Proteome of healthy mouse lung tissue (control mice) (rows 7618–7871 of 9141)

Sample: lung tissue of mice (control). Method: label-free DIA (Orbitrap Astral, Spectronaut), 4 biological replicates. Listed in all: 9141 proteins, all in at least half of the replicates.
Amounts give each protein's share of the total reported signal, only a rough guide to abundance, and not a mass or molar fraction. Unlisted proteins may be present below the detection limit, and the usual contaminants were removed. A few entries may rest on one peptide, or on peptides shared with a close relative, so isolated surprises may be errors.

7618. Foxf2 Forkhead box protein F2 — 6.8 ppm
7619. Cd302 CD302 antigen — 6.8 ppm
7620. Vcpkmt Protein N-lysine methyltransferase METTL21D — 6.8 ppm
7621. Esrp1 Epithelial splicing regulatory protein 1 — 6.8 ppm
7622. Usp40 Ubiquitin carboxyl-terminal hydrolase 40 — 6.8 ppm
7623. Rsrc1 Serine/Arginine-related protein 53 — 6.8 ppm
7624. Dna2 DNA replication ATP-dependent helicase/nuclease DNA2 — 6.8 ppm
7625. Dohh Deoxyhypusine hydroxylase — 6.8 ppm
7626. Pus10 tRNA pseudouridine synthase Pus10 — 6.8 ppm
7627. Smdt1 Essential MCU regulator, mitochondrial — 6.8 ppm
7628. Cnksr3 Connector enhancer of kinase suppressor of ras 3 — 6.8 ppm
7629. Fam120b Constitutive coactivator of peroxisome proliferator-activated receptor gamma — 6.8 ppm
7630. Jak3 Tyrosine-protein kinase JAK3 — 6.8 ppm
7631. Mapk7 Mitogen-activated protein kinase 7 — 6.8 ppm
7632. Rhobtb2 Rho-related BTB domain-containing protein 2 — 6.8 ppm
7633. Dnmbp Dynamin-binding protein — 6.8 ppm
7634. Trappc14 Trafficking protein particle complex subunit 14 — 6.8 ppm
7635. Layn Layilin — 6.8 ppm
7636. Lrmda Leucine-rich melanocyte differentiation-associated protein — 6.8 ppm
7637. Met Hepatocyte growth factor receptor — 6.8 ppm
7638. Znf281 Zinc finger protein 281 — 6.8 ppm
7639. Cln8 Protein CLN8 — 6.8 ppm
7640. Hspa1l Heat shock 70 kDa protein 1-like — 6.8 ppm
7641. Spi1 Transcription factor PU.1 — 6.8 ppm
7642. Atf7 Cyclic AMP-dependent transcription factor ATF-7 — 6.8 ppm
7643. Cmah Cytidine monophosphate-N-acetylneuraminic acid hydroxylase — 6.8 ppm
7644. Gpatch1 G patch domain-containing protein 1 — 6.7 ppm
7645. Lgi3 Leucine-rich repeat LGI family member 3 — 6.7 ppm
7646. Rbm34 RNA-binding protein 34 — 6.7 ppm
7647. Med6 Mediator of RNA polymerase II transcription subunit 6 — 6.7 ppm
7648. Snip1 Smad nuclear-interacting protein 1 — 6.7 ppm
7649. Tsc2 Tuberin — 6.7 ppm
7650. Q8R3Y5 Uncharacterized protein C19orf47 homolog — 6.7 ppm
7651. Nedd1 Protein NEDD1 — 6.7 ppm
7652. Xpo6 Exportin-6 — 6.7 ppm
7653. Ext1 Exostosin-1 — 6.7 ppm
7654. Neu3 Sialidase-3 — 6.7 ppm
7655. Tekt4 Tektin-4 — 6.7 ppm
7656. Mast4 Microtubule-associated serine/threonine-protein kinase 4 — 6.7 ppm
7657. Pex13 Peroxisomal membrane protein PEX13 — 6.7 ppm
7658. Bud23 18S rRNA (guanine-N(7))-methyltransferase — 6.7 ppm
7659. Tk1 Thymidine kinase, cytosolic — 6.7 ppm
7660. Nhlrc4 NHL-repeat-containing protein 4 — 6.7 ppm
7661. Bod1l Biorientation of chromosomes in cell division protein 1-like 1 — 6.7 ppm
7662. Bbs5 BBSome complex member BBS5 — 6.7 ppm
7663. Tbxa2r Thromboxane A2 receptor — 6.7 ppm
7664. Cbll1 E3 ubiquitin-protein ligase Hakai — 6.7 ppm
7665. Atp6v0d2 V-type proton ATPase subunit d 2 — 6.7 ppm
7666. Ttf1 Transcription termination factor 1 — 6.7 ppm
7667. Eloa Elongin-A — 6.7 ppm
7668. Unc5b Netrin receptor UNC5B — 6.7 ppm
7669. Pank2 Pantothenate kinase 2, mitochondrial — 6.7 ppm
7670. Kiaa0319l Dyslexia-associated protein KIAA0319-like protein — 6.7 ppm
7671. Gpr155 Lysosomal cholesterol signaling protein — 6.7 ppm
7672. Ror1 Inactive tyrosine-protein kinase transmembrane receptor ROR1 — 6.7 ppm
7673. Dvl2 Segment polarity protein dishevelled homolog DVL-2 — 6.7 ppm
7674. Usp32 Ubiquitin carboxyl-terminal hydrolase 32 — 6.7 ppm
7675. COA4 Cytochrome c oxidase assembly factor 4 homolog, mitochondrial — 6.7 ppm
7676. Prim2 DNA primase large subunit — 6.6 ppm
7677. Chrac1 Chromatin accessibility complex protein 1 — 6.6 ppm
7678. Pus7l Pseudouridylate synthase PUS7L — 6.6 ppm
7679. Rrp7a Ribosomal RNA-processing protein 7 homolog A — 6.6 ppm
7680. Med13 Mediator of RNA polymerase II transcription subunit 13 — 6.6 ppm
7681. Ctu2 Cytoplasmic tRNA 2-thiolation protein 2 — 6.6 ppm
7682. R3hdm2 R3H domain-containing protein 2 — 6.6 ppm
7683. Mrpl1 Large ribosomal subunit protein uL1m — 6.6 ppm
7684. Mrpl52 Large ribosomal subunit protein mL52 — 6.6 ppm
7685. Dbr1 Lariat debranching enzyme — 6.6 ppm
7686. Tnip1 TNFAIP3-interacting protein 1 — 6.6 ppm
7687. Pcdhb8 Protocadherin beta-8 — 6.6 ppm
7688. Actr5 Actin-related protein 5 — 6.6 ppm
7689. Me3 NADP-dependent malic enzyme, mitochondrial — 6.6 ppm
7690. Mzb1 Marginal zone B- and B1-cell-specific protein — 6.6 ppm
7691. Gtpbp3 5-taurinomethyluridine-[tRNA] synthase subunit GTPB3, mitochondrial — 6.6 ppm
7692. Fra10ac1 Protein FRA10AC1 homolog — 6.6 ppm
7693. Trim24 Transcription intermediary factor 1-alpha — 6.6 ppm
7694. Cbx7 Chromobox protein homolog 7 — 6.6 ppm
7695. Cds1 Phosphatidate cytidylyltransferase 1 — 6.6 ppm
7696. Zc3h18 Zinc finger CCCH domain-containing protein 18 — 6.6 ppm
7697. Kiaa1328 Protein hinderin — 6.6 ppm
7698. St7 Suppressor of tumorigenicity 7 protein — 6.6 ppm
7699. Mfsd8 Major facilitator superfamily domain-containing protein 8 — 6.6 ppm
7700. Ldhd Probable D-lactate dehydrogenase, mitochondrial — 6.6 ppm
7701. Abhd14a Protein ABHD14A — 6.6 ppm
7702. Fgl2 Fibroleukin — 6.6 ppm
7703. Rcc1l RCC1-like G exchanging factor-like protein — 6.6 ppm
7704. Slc4a5 Electrogenic sodium bicarbonate cotransporter 4 — 6.6 ppm
7705. Dnlz DNL-type zinc finger protein — 6.6 ppm
7706. Wdr41 WD repeat-containing protein 41 — 6.5 ppm
7707. Mapk13 Mitogen-activated protein kinase 13 — 6.5 ppm
7708. Smcr8 Guanine nucleotide exchange protein SMCR8 — 6.5 ppm
7709. Bscl2 Seipin — 6.5 ppm
7710. Vhl von Hippel-Lindau disease tumor suppressor — 6.5 ppm
7711. Nudt22 Uridine diphosphate glucose pyrophosphatase NUDT22 — 6.5 ppm
7712. Wwp2 NEDD4-like E3 ubiquitin-protein ligase WWP2 — 6.5 ppm
7713. Atp12a Potassium-transporting ATPase alpha chain 2 — 6.5 ppm
7714. Ss18 Protein SSXT — 6.5 ppm
7715. Hvcn1 Voltage-gated hydrogen channel 1 — 6.5 ppm
7716. Map3k2 Mitogen-activated protein kinase kinase kinase 2 — 6.5 ppm
7717. Tctn2 Tectonic-2 — 6.5 ppm
7718. Tmco4 Transmembrane and coiled-coil domain-containing protein 4 — 6.5 ppm
7719. Slc35d2 Nucleotide sugar transporter SLC35D2 — 6.5 ppm
7720. Aars2 Alanine--tRNA ligase, mitochondrial — 6.5 ppm
7721. Mrs2 Magnesium transporter MRS2 homolog, mitochondrial — 6.5 ppm
7722. Dstyk Dual serine/threonine and tyrosine protein kinase — 6.5 ppm
7723. Amotl2 Angiomotin-like protein 2 — 6.5 ppm
7724. Hgf Hepatocyte growth factor — 6.5 ppm
7725. Cxcl5 C-X-C motif chemokine 5 — 6.5 ppm
7726. Fap Prolyl endopeptidase FAP — 6.5 ppm
7727. Siae Sialate O-acetylesterase — 6.5 ppm
7728. Phc3 Polyhomeotic-like protein 3 — 6.5 ppm
7729. Med22 Mediator of RNA polymerase II transcription subunit 22 — 6.5 ppm
7730. Pigb GPI alpha-1,2-mannosyltransferase 3 — 6.5 ppm
7731. Tsku Tsukushi — 6.5 ppm
7732. Ripk2 Receptor-interacting serine/threonine-protein kinase 2 — 6.5 ppm
7733. Kctd5 BTB/POZ domain-containing protein KCTD5 — 6.5 ppm
7734. Eif2ak3 Eukaryotic translation initiation factor 2-alpha kinase 3 — 6.4 ppm
7735. Rgn Regucalcin — 6.4 ppm
7736. Eif2ak4 eIF-2-alpha kinase GCN2 — 6.4 ppm
7737. Cby1 Protein chibby homolog 1 — 6.4 ppm
7738. Lats1 Serine/threonine-protein kinase LATS1 — 6.4 ppm
7739. Cdc123 Translation initiation factor eIF2 assembly protein — 6.4 ppm
7740. Extl3 Exostosin-like 3 — 6.4 ppm
7741. Igh-VJ558 Ig heavy chain V region 108A — 6.4 ppm
7742. Ddx54 ATP-dependent RNA helicase DDX54 — 6.4 ppm
7743. Znf740 Zinc finger protein 740 — 6.4 ppm
7744. Slc25a25 Mitochondrial adenyl nucleotide antiporter SLC25A25 — 6.4 ppm
7745. Ak7 Adenylate kinase 7 — 6.4 ppm
7746. Dnph1 5-hydroxymethyl-dUMP N-hydrolase — 6.4 ppm
7747. Trmu Mitochondrial tRNA-specific 2-thiouridylase 1 — 6.4 ppm
7748. Thsd1 Thrombospondin type-1 domain-containing protein 1 — 6.4 ppm
7749. Morc2a ATPase MORC2A — 6.4 ppm
7750. Gmeb2 Glucocorticoid modulatory element-binding protein 2 — 6.4 ppm
7751. Cracr2b EF-hand calcium-binding domain-containing protein 4A — 6.4 ppm
7752. Clec16a Protein CLEC16A — 6.4 ppm
7753. Tbx5 T-box transcription factor TBX5 — 6.4 ppm
7754. Med25 Mediator of RNA polymerase II transcription subunit 25 — 6.4 ppm
7755. Zfp30 Zinc finger protein 30 — 6.4 ppm
7756. Inhbe Inhibin beta E chain — 6.4 ppm
7757. Cnmd Leukocyte cell-derived chemotaxin 1 — 6.4 ppm
7758. Ccnt2 Cyclin-T2 — 6.4 ppm
7759. Gng4 Guanine nucleotide-binding protein G(I)/G(S)/G(O) subunit gamma-4 — 6.4 ppm
7760. Arel1 Apoptosis-resistant E3 ubiquitin protein ligase 1 — 6.4 ppm
7761. Efcab10 EF-hand calcium-binding domain-containing protein 10 — 6.4 ppm
7762. Spice1 Spindle and centriole-associated protein 1 — 6.4 ppm
7763. Mphosph10 U3 small nucleolar ribonucleoprotein protein MPP10 — 6.4 ppm
7764. Strbp Spermatid perinuclear RNA-binding protein — 6.4 ppm
7765. Lrrc25 Leucine-rich repeat-containing protein 25 — 6.4 ppm
7766. Garnl3 GTPase-activating Rap/Ran-GAP domain-like protein 3 — 6.4 ppm
7767. Fkbp1b Peptidyl-prolyl cis-trans isomerase FKBP1B — 6.4 ppm
7768. Ankrd10 Ankyrin repeat domain-containing protein 10 — 6.4 ppm
7769. Chd1 Chromodomain-helicase-DNA-binding protein 1 — 6.4 ppm
7770. Polr3c DNA-directed RNA polymerase III subunit RPC3 — 6.4 ppm
7771. Ptpn3 Tyrosine-protein phosphatase non-receptor type 3 — 6.3 ppm
7772. Ptprs Receptor-type tyrosine-protein phosphatase S — 6.3 ppm
7773. Ythdf2 YTH domain-containing family protein 2 — 6.3 ppm
7774. Map3k4 Mitogen-activated protein kinase kinase kinase 4 — 6.3 ppm
7775. Lrig2 Leucine-rich repeats and immunoglobulin-like domains protein 2 — 6.3 ppm
7776. Notch4 Neurogenic locus notch homolog protein 4 — 6.3 ppm
7777. Ncoa6 Nuclear receptor coactivator 6 — 6.3 ppm
7778. Tent4b Terminal nucleotidyltransferase 4B — 6.3 ppm
7779. Cmc4 Cx9C motif-containing protein 4 — 6.3 ppm
7780. Reep4 Receptor expression-enhancing protein 4 — 6.3 ppm
7781. Prmt9 Protein arginine N-methyltransferase 9 — 6.3 ppm
7782. Maz Myc-associated zinc finger protein — 6.3 ppm
7783. Wwox WW domain-containing oxidoreductase — 6.3 ppm
7784. Bcl2l14 Apoptosis facilitator Bcl-2-like protein 14 — 6.3 ppm
7785. D3Ertd751e UPF0462 protein C4orf33 homolog — 6.3 ppm
7786. Gatm Glycine amidinotransferase, mitochondrial — 6.3 ppm
7787. Taf2 Transcription initiation factor TFIID subunit 2 — 6.3 ppm
7788. Med31 Mediator of RNA polymerase II transcription subunit 31 — 6.3 ppm
7789. Exph5 Exophilin-5 — 6.3 ppm
7790. Shpk Sedoheptulokinase — 6.3 ppm
7791. Mst1 Hepatocyte growth factor-like protein — 6.3 ppm
7792. Dtx3 Probable E3 ubiquitin-protein ligase DTX3 — 6.3 ppm
7793. C1galt1 Glycoprotein-N-acetylgalactosamine 3-beta-galactosyltransferase 1 — 6.3 ppm
7794. Arid5b AT-rich interactive domain-containing protein 5B — 6.3 ppm
7795. Gpn2 GPN-loop GTPase 2 — 6.3 ppm
7796. Ing3 Inhibitor of growth protein 3 — 6.3 ppm
7797. Rxrb Retinoic acid receptor RXR-beta — 6.3 ppm
7798. Setd2 Histone-lysine N-methyltransferase SETD2 — 6.3 ppm
7799. Smc6 Structural maintenance of chromosomes protein 6 — 6.3 ppm
7800. Sike1 Suppressor of IKBKE 1 — 6.3 ppm
7801. Ncoa7 Nuclear receptor coactivator 7 — 6.3 ppm
7802. Mapda N6-Methyl-AMP deaminase — 6.3 ppm
7803. Vav3 Guanine nucleotide exchange factor VAV3 — 6.3 ppm
7804. Slc4a7 Sodium bicarbonate cotransporter 3 — 6.2 ppm
7805. Lpxn Leupaxin — 6.2 ppm
7806. Ubxn2a UBX domain-containing protein 2A — 6.2 ppm
7807. Maff Transcription factor MafF — 6.2 ppm
7808. Mlx Max-like protein X — 6.2 ppm
7809. Fcn1 Ficolin-1 — 6.2 ppm
7810. Edem2 ER degradation-enhancing alpha-mannosidase-like protein 2 — 6.2 ppm
7811. Bicc1 Protein bicaudal C homolog 1 — 6.2 ppm
7812. Sgsm3 Small G protein signaling modulator 3 — 6.2 ppm
7813. Bicral BRD4-interacting chromatin-remodeling complex-associated protein-like — 6.2 ppm
7814. Kcnab1 Voltage-gated potassium channel subunit beta-1 — 6.2 ppm
7815. Aatf Protein AATF — 6.2 ppm
7816. Polr1d DNA-directed RNA polymerases I and III subunit RPAC2 — 6.2 ppm
7817. Setdb1 Histone-lysine N-methyltransferase SETDB1 — 6.2 ppm
7818. Aebp2 Zinc finger protein AEBP2 — 6.2 ppm
7819. Themis2 Protein THEMIS2 — 6.2 ppm
7820. Oaf Out at first protein homolog — 6.2 ppm
7821. Ackr1 Atypical chemokine receptor 1 — 6.2 ppm
7822. Irf6 Interferon regulatory factor 6 — 6.2 ppm
7823. Sntn Sentan — 6.2 ppm
7824. Unk RING finger protein unkempt homolog — 6.2 ppm
7825. Cep41 Centrosomal protein of 41 kDa — 6.2 ppm
7826. Ppan Suppressor of SWI4 1 homolog — 6.2 ppm
7827. Ppp1r13b Apoptosis-stimulating of p53 protein 1 — 6.2 ppm
7828. Unc13b Protein unc-13 homolog B — 6.2 ppm
7829. Dync2i1 Cytoplasmic dynein 2 intermediate chain 1 — 6.2 ppm
7830. Oas2 2'-5'-oligoadenylate synthase 2 — 6.2 ppm
7831. Gatb Glutamyl-tRNA(Gln) amidotransferase subunit B, mitochondrial — 6.2 ppm
7832. Clk3 Dual specificity protein kinase CLK3 — 6.2 ppm
7833. Dapp1 Dual adapter for phosphotyrosine and 3-phosphotyrosine and 3-phosphoinositide — 6.2 ppm
7834. Adat3 Probable inactive tRNA-specific adenosine deaminase-like protein 3 — 6.2 ppm
7835. Lyrm9 LYR motif-containing protein 9 — 6.2 ppm
7836. Lage3 EKC/KEOPS complex subunit Lage3 — 6.2 ppm
7837. Negr1 Neuronal growth regulator 1 — 6.2 ppm
7838. Ahdc1 Transcription factor Gibbin — 6.2 ppm
7839. Col8a1 Collagen alpha-1(VIII) chain — 6.2 ppm
7840. Trmt61a tRNA (adenine(58)-N(1))-methyltransferase catalytic subunit TRMT61A — 6.2 ppm
7841. Bri3 Membrane protein BRI3 — 6.2 ppm
7842. Aven Cell death regulator Aven — 6.2 ppm
7843. Wdr59 GATOR2 complex protein WDR59 — 6.2 ppm
7844. Lck Proto-oncogene tyrosine-protein kinase LCK — 6.1 ppm
7845. Cxcr4 C-X-C chemokine receptor type 4 — 6.1 ppm
7846. Znf48 Zinc finger protein 48 — 6.1 ppm
7847. Nlgn2 Neuroligin-2 — 6.1 ppm
7848. Ark2n Protein ARK2N — 6.1 ppm
7849. Cacna1d Voltage-dependent L-type calcium channel subunit alpha-1D — 6.1 ppm
7850. Lrsam1 E3 ubiquitin-protein ligase LRSAM1 — 6.1 ppm
7851. Zmat2 Zinc finger matrin-type protein 2 — 6.1 ppm
7852. Siglec5 Sialic acid-binding Ig-like lectin 5 — 6.1 ppm
7853. Med9 Mediator of RNA polymerase II transcription subunit 9 — 6.1 ppm
7854. Cacul1 CDK2-associated and cullin domain-containing protein 1 — 6.1 ppm
7855. Mrpl48 Large ribosomal subunit protein mL48 — 6.1 ppm
7856. Smim14 Small integral membrane protein 14 — 6.1 ppm
7857. Pdp2 [Pyruvate dehydrogenase [acetyl-transferring]]-phosphatase 2, mitochondrial — 6.1 ppm
7858. Mettl18 Histidine protein methyltransferase 1 homolog — 6.1 ppm
7859. Bcl3 B-cell lymphoma 3 protein homolog — 6.1 ppm
7860. Pdxp Chronophin — 6.1 ppm
7861. Trdmt1 tRNA (cytosine(38)-C(5))-methyltransferase — 6.1 ppm
7862. Rbm43 RNA-binding protein 43 — 6.1 ppm
7863. Q99KU6 Bombesin receptor-activated protein C6orf89 homolog — 6.1 ppm
7864. Dnajc5 DnaJ homolog subfamily C member 5 — 6.1 ppm
7865. C5ar1 C5a anaphylatoxin chemotactic receptor 1 — 6.1 ppm
7866. Kat6a Histone acetyltransferase KAT6A — 6.1 ppm
7867. Tmcc1 Transmembrane and coiled-coil domains protein 1 — 6.1 ppm
7868. Tspan6 Tetraspanin-6 — 6.1 ppm
7869. Tsc1 Hamartin — 6.1 ppm
7870. Hivep2 Transcription factor HIVEP2 — 6.1 ppm
7871. Hapln1 Hyaluronan and proteoglycan link protein 1 — 6.1 ppm